# LOC103650331 (Beta-glucosidase 17) in Zea mays

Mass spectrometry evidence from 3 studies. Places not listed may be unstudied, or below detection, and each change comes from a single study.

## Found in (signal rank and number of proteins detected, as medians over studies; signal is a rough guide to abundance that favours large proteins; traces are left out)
  leaf (Zea mays with Bipolaris maydis)	no. 160 of 680 (1 study)
  root (Zea mays with Herbaspirillum seropedicae)	no. 470 of 1000 (1 study)

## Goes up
  water stress vs well-watered, in leaves of drought-tolerant popcorn inbred line L71 (Zea mays var. everta): 5.4x (n=3)